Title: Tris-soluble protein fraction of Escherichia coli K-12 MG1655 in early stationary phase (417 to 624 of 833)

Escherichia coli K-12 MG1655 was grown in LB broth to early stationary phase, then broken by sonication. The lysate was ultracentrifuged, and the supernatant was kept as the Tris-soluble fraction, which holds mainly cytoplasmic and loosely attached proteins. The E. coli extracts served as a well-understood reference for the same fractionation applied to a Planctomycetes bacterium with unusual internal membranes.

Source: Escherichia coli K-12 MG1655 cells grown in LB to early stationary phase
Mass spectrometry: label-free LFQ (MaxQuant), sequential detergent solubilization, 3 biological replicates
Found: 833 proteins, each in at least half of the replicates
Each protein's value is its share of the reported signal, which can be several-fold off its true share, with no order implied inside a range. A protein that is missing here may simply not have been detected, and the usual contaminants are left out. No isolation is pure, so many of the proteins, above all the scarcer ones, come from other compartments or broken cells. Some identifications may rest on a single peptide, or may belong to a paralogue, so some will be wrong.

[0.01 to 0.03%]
{"symbol": "add", "protein_name": "Adenosine deaminase"}
{"symbol": "ahr", "protein_name": "Aldehyde reductase Ahr"}
{"symbol": "allR", "protein_name": "HTH-type transcriptional repressor AllR"}
{"symbol": "aphA", "protein_name": "Class B acid phosphatase"}
{"symbol": "aroG", "protein_name": "Phospho-2-dehydro-3-deoxyheptonate aldolase, Phe-sensitive"}
{"symbol": "bglX", "protein_name": "Periplasmic beta-glucosidase"}
{"symbol": "btuE", "protein_name": "Thioredoxin/glutathione peroxidase BtuE"}
{"symbol": "cadA", "protein_name": "Inducible lysine decarboxylase"}
{"symbol": "can", "protein_name": "Carbonic anhydrase 2"}
{"symbol": "carA", "protein_name": "Carbamoyl phosphate synthase small chain"}
{"symbol": "carB", "protein_name": "Carbamoyl phosphate synthase large chain"}
{"symbol": "cdd", "protein_name": "Cytidine deaminase"}
{"symbol": "clpP", "protein_name": "ATP-dependent Clp protease proteolytic subunit"}
{"symbol": "cmk", "protein_name": "Cytidylate kinase"}
{"symbol": "cnoX", "protein_name": "Chaperedoxin"}
{"symbol": "corC", "protein_name": "Magnesium and cobalt efflux protein CorC"}
{"symbol": "cpdB", "protein_name": "2',3'-cyclic-nucleotide 2'-phosphodiesterase/3'-nucleotidase"}
{"symbol": "curA", "protein_name": "NADPH-dependent curcumin reductase"}
{"symbol": "cysE", "protein_name": "Serine acetyltransferase"}
{"symbol": "D8B36_06430", "protein_name": "Uncharacterized protein"}
{"symbol": "dcp", "protein_name": "Dipeptidyl carboxypeptidase"}
{"symbol": "deaD", "protein_name": "ATP-dependent RNA helicase DeaD"}
{"symbol": "def", "protein_name": "Peptide deformylase"}
{"symbol": "degQ", "protein_name": "Periplasmic pH-dependent serine endoprotease DegQ"}
{"symbol": "deoA", "protein_name": "Thymidine phosphorylase"}
{"symbol": "deoD", "protein_name": "Purine nucleoside phosphorylase DeoD-type"}
{"symbol": "dhaK", "protein_name": "PEP-dependent dihydroxyacetone kinase, dihydroxyacetone-binding subunit DhaK"}
{"symbol": "dmsA", "protein_name": "Dimethyl sulfoxide reductase DmsA"}
{"symbol": "dnaJ", "protein_name": "Chaperone protein DnaJ"}
{"symbol": "dnaN", "protein_name": "Beta sliding clamp"}
{"symbol": "dsbC", "protein_name": "Thiol:disulfide interchange protein DsbC"}
{"symbol": "dsdA", "protein_name": "D-serine dehydratase"}
{"symbol": "dusA", "protein_name": "tRNA-dihydrouridine(20/20a) synthase"}
{"symbol": "dxs", "protein_name": "1-deoxy-D-xylulose-5-phosphate synthase"}
{"symbol": "edd", "protein_name": "Phosphogluconate dehydratase"}
{"symbol": "elaB", "protein_name": "Protein ElaB"}
{"symbol": "elbB", "protein_name": "Glyoxalase ElbB"}
{"symbol": "fabD", "protein_name": "Malonyl CoA-acyl carrier protein transacylase"}
{"symbol": "fdhE", "protein_name": "Protein FdhE"}
{"symbol": "fdx", "protein_name": "2Fe-2S ferredoxin"}
{"symbol": "ffh", "protein_name": "Signal recognition particle protein"}
{"symbol": "folA", "protein_name": "Dihydrofolate reductase"}
{"symbol": "folD", "protein_name": "Bifunctional protein FolD"}
{"symbol": "frdB", "protein_name": "Fumarate reductase iron-sulfur subunit"}
{"symbol": "fre", "protein_name": "NAD(P)H-flavin reductase"}
{"symbol": "frsA", "protein_name": "Esterase FrsA"}
{"symbol": "fruB", "protein_name": "Multiphosphoryl transfer protein"}
{"symbol": "ftnA", "protein_name": "Bacterial non-heme ferritin"}
{"symbol": "ftsY", "protein_name": "Signal recognition particle receptor FtsY"}
{"symbol": "fucO", "protein_name": "Lactaldehyde reductase"}
{"symbol": "fumC", "protein_name": "Fumarate hydratase class II"}
{"symbol": "gabD", "protein_name": "Succinate-semialdehyde dehydrogenase [NADP(+)] GabD"}
{"symbol": "galK", "protein_name": "Galactokinase"}
{"symbol": "gdhA", "protein_name": "NADP-specific glutamate dehydrogenase"}
{"symbol": "ghrB", "protein_name": "Glyoxylate/hydroxypyruvate reductase B"}
{"symbol": "glgP", "protein_name": "Glycogen phosphorylase"}
{"symbol": "gloC", "protein_name": "Hydroxyacylglutathione hydrolase GloC"}
{"symbol": "glpX", "protein_name": "Fructose-1,6-bisphosphatase 1 class 2"}
{"symbol": "gltB", "protein_name": "Glutamate synthase [NADPH] large chain"}
{"symbol": "gltI", "protein_name": "Glutamate/aspartate import solute-binding protein"}
{"symbol": "gmk", "protein_name": "Guanylate kinase"}
{"symbol": "gntK", "protein_name": "Thermoresistant gluconokinase"}
{"symbol": "gpmB", "protein_name": "Probable phosphoglycerate mutase GpmB"}
{"symbol": "gshA", "protein_name": "Glutamate--cysteine ligase"}
{"symbol": "gstA", "protein_name": "Glutathione S-transferase GstA"}
{"symbol": "gstB", "protein_name": "Glutathione S-transferase GstB"}
{"symbol": "guaC", "protein_name": "GMP reductase"}
{"symbol": "hemB", "protein_name": "Delta-aminolevulinic acid dehydratase"}
{"symbol": "hemE", "protein_name": "Uroporphyrinogen decarboxylase"}
{"symbol": "hisJ", "protein_name": "Histidine-binding periplasmic protein"}
{"symbol": "hpt", "protein_name": "Hypoxanthine phosphoribosyltransferase"}
{"symbol": "hscA", "protein_name": "Chaperone protein HscA"}
{"symbol": "hsdR", "protein_name": "Type I restriction enzyme EcoKI endonuclease subunit"}
{"symbol": "hypB", "protein_name": "Hydrogenase maturation factor HypB"}
{"symbol": "iscA", "protein_name": "Iron-binding protein IscA"}
{"symbol": "ivy", "protein_name": "Inhibitor of vertebrate lysozyme"}
{"symbol": "kdgK", "protein_name": "2-dehydro-3-deoxygluconokinase"}
{"symbol": "kdsB", "protein_name": "3-deoxy-manno-octulosonate cytidylyltransferase"}
{"symbol": "ligA", "protein_name": "DNA ligase"}
{"symbol": "lipA", "protein_name": "Lipoyl synthase"}
{"symbol": "lolA", "protein_name": "Outer-membrane lipoprotein carrier protein"}
{"symbol": "lptA", "protein_name": "Lipopolysaccharide export system protein LptA"}
{"symbol": "mak", "protein_name": "Fructokinase"}
{"symbol": "malE", "protein_name": "Maltose/maltodextrin-binding periplasmic protein"}
{"symbol": "malQ", "protein_name": "4-alpha-glucanotransferase"}
{"symbol": "malT", "protein_name": "HTH-type transcriptional regulator MalT"}
{"symbol": "map", "protein_name": "Methionine aminopeptidase"}
{"symbol": "metJ", "protein_name": "Met repressor"}
{"symbol": "mfd", "protein_name": "Transcription-repair-coupling factor"}
{"symbol": "moeA", "protein_name": "Molybdopterin molybdenumtransferase"}
{"symbol": "mpl", "protein_name": "UDP-N-acetylmuramate--L-alanyl-gamma-D-glutamyl-meso-2,6-diaminoheptandioate ligase"}
{"symbol": "mppA", "protein_name": "Periplasmic murein peptide-binding protein MppA"}
{"symbol": "mrp", "protein_name": "Iron-sulfur cluster carrier protein"}
{"symbol": "msrA", "protein_name": "Peptide methionine sulfoxide reductase MsrA"}
{"symbol": "msrC", "protein_name": "Free methionine-R-sulfoxide reductase"}
{"symbol": "mtlD", "protein_name": "Mannitol-1-phosphate 5-dehydrogenase"}
{"symbol": "mug", "protein_name": "G/U mismatch-specific DNA glycosylase"}
{"symbol": "murC", "protein_name": "UDP-N-acetylmuramate--L-alanine ligase"}
{"symbol": "nagA", "protein_name": "N-acetylglucosamine-6-phosphate deacetylase"}
{"symbol": "nagZ", "protein_name": "Beta-hexosaminidase"}
{"symbol": "ndk", "protein_name": "Nucleoside diphosphate kinase"}
{"symbol": "nemA", "protein_name": "N-ethylmaleimide reductase"}
{"symbol": "nlpD", "protein_name": "Murein hydrolase activator NlpD"}
{"symbol": "nrdB", "protein_name": "Ribonucleoside-diphosphate reductase 1 subunit beta"}
{"symbol": "nrdD", "protein_name": "Anaerobic ribonucleoside-triphosphate reductase"}
{"symbol": "nrdR", "protein_name": "Transcriptional repressor NrdR"}
{"symbol": "nuoE", "protein_name": "NADH-quinone oxidoreductase subunit E"}
{"symbol": "oppD", "protein_name": "Oligopeptide transport ATP-binding protein OppD"}
{"symbol": "orn", "protein_name": "Oligoribonuclease"}
{"symbol": "oxyR", "protein_name": "DNA-binding transcriptional dual regulator OxyR"}
{"symbol": "panB", "protein_name": "3-methyl-2-oxobutanoate hydroxymethyltransferase"}
{"symbol": "panC", "protein_name": "Pantothenate synthetase"}
{"symbol": "patD", "protein_name": "Gamma-aminobutyraldehyde dehydrogenase"}
{"symbol": "pdxB", "protein_name": "Erythronate-4-phosphate dehydrogenase"}
{"symbol": "pdxJ", "protein_name": "Pyridoxine 5'-phosphate synthase"}
{"symbol": "pepE", "protein_name": "Peptidase E"}
{"symbol": "phoP", "protein_name": "Transcriptional regulatory protein PhoP"}
{"symbol": "polA", "protein_name": "DNA polymerase I"}
{"symbol": "ppiA", "protein_name": "Peptidyl-prolyl cis-trans isomerase A"}
{"symbol": "prc", "protein_name": "Tail-specific protease"}
{"symbol": "preA", "protein_name": "NAD-dependent dihydropyrimidine dehydrogenase subunit PreA"}
{"symbol": "proB", "protein_name": "Glutamate 5-kinase"}
{"symbol": "proX", "protein_name": "Glycine betaine/proline betaine-binding periplasmic protein"}
{"symbol": "pspA", "protein_name": "Phage shock protein A"}
{"symbol": "purC", "protein_name": "Phosphoribosylaminoimidazole-succinocarboxamide synthase"}
{"symbol": "purH", "protein_name": "Bifunctional purine biosynthesis protein PurH"}
{"symbol": "purR", "protein_name": "HTH-type transcriptional repressor PurR"}
{"symbol": "pyrF", "protein_name": "Orotidine 5'-phosphate decarboxylase"}
{"symbol": "pyrI", "protein_name": "Aspartate carbamoyltransferase regulatory chain"}
{"symbol": "rbsB", "protein_name": "Ribose import binding protein RbsB"}
{"symbol": "rbsK", "protein_name": "Ribokinase"}
{"symbol": "rcsB", "protein_name": "Transcriptional regulatory protein RcsB"}
{"symbol": "rdgB", "protein_name": "dITP/XTP pyrophosphatase"}
{"symbol": "rfbD", "protein_name": "dTDP-4-dehydrorhamnose reductase"}
{"symbol": "rhlB", "protein_name": "ATP-dependent RNA helicase RhlB"}
{"symbol": "rimM", "protein_name": "Ribosome maturation factor RimM"}
{"symbol": "rimO", "protein_name": "Ribosomal protein uS12 methylthiotransferase RimO"}
{"symbol": "rluB", "protein_name": "Ribosomal large subunit pseudouridine synthase B"}
{"symbol": "rluC", "protein_name": "Ribosomal large subunit pseudouridine synthase C"}
{"symbol": "rluD", "protein_name": "Ribosomal large subunit pseudouridine synthase D"}
{"symbol": "rnc", "protein_name": "Ribonuclease 3"}
{"symbol": "rnr", "protein_name": "Ribonuclease R"}
{"symbol": "rob", "protein_name": "Right origin-binding protein"}
{"symbol": "rsmB", "protein_name": "Ribosomal RNA small subunit methyltransferase B"}
{"symbol": "rsmH", "protein_name": "Ribosomal RNA small subunit methyltransferase H"}
{"symbol": "sdaB", "protein_name": "L-serine dehydratase 2"}
{"symbol": "slyA", "protein_name": "Transcriptional regulator SlyA"}
{"symbol": "sra", "protein_name": "Stationary-phase-induced ribosome-associated protein"}
{"symbol": "srlB", "protein_name": "PTS system glucitol/sorbitol-specific EIIA component"}
{"symbol": "sspB", "protein_name": "Stringent starvation protein B"}
{"symbol": "suhB", "protein_name": "Nus factor SuhB"}
{"symbol": "tdcG", "protein_name": "L-serine dehydratase TdcG"}
{"symbol": "tehB", "protein_name": "Tellurite methyltransferase"}
{"symbol": "thiI", "protein_name": "tRNA sulfurtransferase"}
{"symbol": "tldD", "protein_name": "Metalloprotease TldD"}
{"symbol": "tolB", "protein_name": "Tol-Pal system protein TolB"}
{"symbol": "treA", "protein_name": "Periplasmic trehalase"}
{"symbol": "trmB", "protein_name": "tRNA (guanine-N(7)-)-methyltransferase"}
{"symbol": "truD", "protein_name": "tRNA pseudouridine synthase D"}
{"symbol": "tyrB", "protein_name": "Aromatic-amino-acid aminotransferase"}
{"symbol": "ubiK", "protein_name": "Ubiquinone biosynthesis accessory factor UbiK"}
{"symbol": "ushA", "protein_name": "Protein UshA"}
{"symbol": "uspA", "protein_name": "Universal stress protein A"}
{"symbol": "uvrA", "protein_name": "UvrABC system protein A"}
{"symbol": "uvrY", "protein_name": "Response regulator UvrY"}
{"symbol": "uxuA", "protein_name": "Mannonate dehydratase"}
{"symbol": "xthA", "protein_name": "Exodeoxyribonuclease III"}
{"symbol": "yajL", "protein_name": "Protein/nucleic acid deglycase 3"}
{"symbol": "ybiT", "protein_name": "Probable ATP-binding protein YbiT"}
{"symbol": "ycaC", "protein_name": "Probable hydrolase YcaC"}
{"symbol": "ycaR", "protein_name": "UPF0434 protein YcaR"}
{"symbol": "yccU", "protein_name": "Uncharacterized protein YccU"}
{"symbol": "ycdX", "protein_name": "Probable phosphatase YcdX"}
{"symbol": "yceD", "protein_name": "Large ribosomal RNA subunit accumulation protein YceD"}
{"symbol": "yceF", "protein_name": "7-methyl-GTP pyrophosphatase"}
{"symbol": "yceH", "protein_name": "UPF0502 protein YceH"}
{"symbol": "yciO", "protein_name": "Uncharacterized protein YciO"}
{"symbol": "ydeN", "protein_name": "Uncharacterized sulfatase YdeN"}
{"symbol": "ydfG", "protein_name": "NADP-dependent 3-hydroxy acid dehydrogenase YdfG"}
{"symbol": "ydhF", "protein_name": "Oxidoreductase YdhF"}
{"symbol": "ydjA", "protein_name": "Putative NAD(P)H nitroreductase YdjA"}
{"symbol": "yebF", "protein_name": "Protein YebF"}
{"symbol": "yegP", "protein_name": "UPF0339 protein YegP"}
{"symbol": "yehZ", "protein_name": "Glycine betaine-binding protein YehZ"}
{"symbol": "yejL", "protein_name": "UPF0352 protein YejL"}
{"symbol": "yfcD", "protein_name": "Uncharacterized Nudix hydrolase YfcD"}
{"symbol": "yfiF", "protein_name": "Uncharacterized tRNA/rRNA methyltransferase YfiF"}
{"symbol": "ygfB", "protein_name": "UPF0149 protein YgfB"}
{"symbol": "yggE", "protein_name": "Uncharacterized protein YggE"}
{"symbol": "yggL", "protein_name": "Uncharacterized protein YggL"}
{"symbol": "yggN", "protein_name": "Uncharacterized protein YggN"}
{"symbol": "yghU", "protein_name": "Disulfide-bond oxidoreductase YghU"}
{"symbol": "ygiC", "protein_name": "Putative acid--amine ligase YgiC"}
{"symbol": "yhbY", "protein_name": "RNA-binding protein YhbY"}
{"symbol": "yhhX", "protein_name": "Uncharacterized oxidoreductase YhhX"}
{"symbol": "yidA", "protein_name": "Sugar phosphatase YidA"}
{"symbol": "yihD", "protein_name": "Protein YihD"}
{"symbol": "yihI", "protein_name": "Der GTPase-activating protein YihI"}
{"symbol": "yihX", "protein_name": "Alpha-D-glucose 1-phosphate phosphatase YihX"}
{"symbol": "yjdC", "protein_name": "HTH-type transcriptional regulator YjdC"}
{"symbol": "yjiM", "protein_name": "Putative dehydratase subunit YjiM"}
{"symbol": "yjjI", "protein_name": "Uncharacterized protein YjjI"}
{"symbol": "yncE", "protein_name": "Uncharacterized protein YncE"}
{"symbol": "ynhG", "protein_name": "Probable L,D-transpeptidase YnhG"}
{"symbol": "ynjE", "protein_name": "Thiosulfate sulfurtransferase YnjE"}
{"symbol": "yoaC", "protein_name": "Uncharacterized protein YoaC"}
{"symbol": "yqhD", "protein_name": "NADPH-dependent aldehyde reductase YqhD"}
{"symbol": "zapA", "protein_name": "Cell division protein ZapA"}